B4FQQ1 (Reactive Intermediate Deaminase A chloroplastic) in Zea mays

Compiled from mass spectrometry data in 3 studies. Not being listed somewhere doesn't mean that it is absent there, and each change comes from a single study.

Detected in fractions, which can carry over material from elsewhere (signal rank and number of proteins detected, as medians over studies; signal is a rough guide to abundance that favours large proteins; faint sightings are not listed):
* root, soluble fraction: no. 260 of 1100 (1 study)
* leaf, depleted of abundant proteins: no. 370 of 2100 (1 study)
* root apoplast, apoplastic fluid: no. 320 of 1200 (1 study)